# Mus musculus Hdac11 (Histone deacetylase 11) [Q91WA3]

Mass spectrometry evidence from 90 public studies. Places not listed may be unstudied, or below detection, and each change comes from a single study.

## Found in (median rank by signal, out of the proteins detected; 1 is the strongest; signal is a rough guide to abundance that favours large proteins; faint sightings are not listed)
  hypothalamus	#1800 of 6300 (5 studies, 1400 to 2200)
  striatum	#2100 of 6500 (5 studies, 1400 to 3900)
  corpus callosum	#1900 of 5100 (2 studies, 1800 to 2000)
  spinal cord	#2200 of 5300 (2 studies, 2100 to 2300)
  midbrain	#2200 of 5100 (1 study)
  brain	#2400 of 6000 (26 studies, middle half 2100 to 2800)
  brainstem	#2200 of 5000 (2 studies, 2200 to 2300)
  hippocampus	#2300 of 5100 (26 studies, middle half 2000 to 2800)
  cerebellum	#2700 of 6300 (4 studies, 1800 to 3300)
  ventral tegmental area	#1900 of 3200 (1 study)
  thalamus	#3300 of 8800 (1 study)
  cerebral cortex	#3100 of 6500 (8 studies, middle half 2900 to 3300)
  retina	#3400 of 7300 (3 studies, 3200 to 4800)
  kidney	#3600 of 7900 (3 studies, 3000 to 5200)
  cortex	#3300 of 6700 (1 study)
  nucleus accumbens	#3000 of 5400 (1 study)
  dentate gyrus	#2900 of 4700 (1 study)
  quadriceps muscle	#2800 of 4000 (1 study)
  prefrontal cortex	#3700 of 6200 (3 studies, 2800 to 3800)
  liver	#4100 of 7300 (4 studies, 2900 to 4900)
  primary neurons	#5100 of 9200 (1 study)
  forebrain	#4600 of 7600 (1 study)
  hippocampal neurons	#5500 of 8000 (1 study)

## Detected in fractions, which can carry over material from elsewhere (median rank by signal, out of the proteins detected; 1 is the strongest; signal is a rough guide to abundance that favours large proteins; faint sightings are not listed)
  brain, myelin	#130 of 1000 (1 study)
  brain and spinal cord, myelin	#680 of 4400 (1 study)
  brain, extracellular vesicles	#840 of 3700 (1 study)
  cerebral cortex, synaptoneurosomes	#2300 of 8600 (1 study)

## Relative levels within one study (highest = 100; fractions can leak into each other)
  brain 100, liver 67, kidney 42
  brain 100, liver 36, kidney 32
  brain 100, liver 30, stomach 20
  dorsal spinal cord 100, dorsal root ganglion 19

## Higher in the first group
  4 weeks vs 1 week of age — brain of C57BL/6J mice — 2.2x (n=9)

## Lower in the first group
  lysolecithin lesion at 7 dpi vs no injection — corpus callosum of mice — 1.6x (n=4)
  liver-specific Uox knockout vs control — kidney of mice with hepatocyte-specific Uox deletion and control mice — 2.4x (n=6)

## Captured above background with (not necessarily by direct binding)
  PSD95-TurboID in stratum oriens vs control TurboID — biotinylated proteins captured from hippocampal CA1 of mice — 2.4x (n=4)

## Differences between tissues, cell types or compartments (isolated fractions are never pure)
  isolated brain endothelial cells vs full brain tissue — Mus musculus — 3.8x lower (n=4)
  dorsal spinal cord vs dorsal root ganglia — Mus musculus — 5x higher (n=6)
  kidney vs brain — Mus musculus — 2.4x lower (n=2)
  kidney vs brain — Mus musculus — 3.2x lower (n=2)
  liver vs brain — Mus musculus — 1.5x lower (n=2)
  liver vs brain — Mus musculus — 2.8x lower (n=2)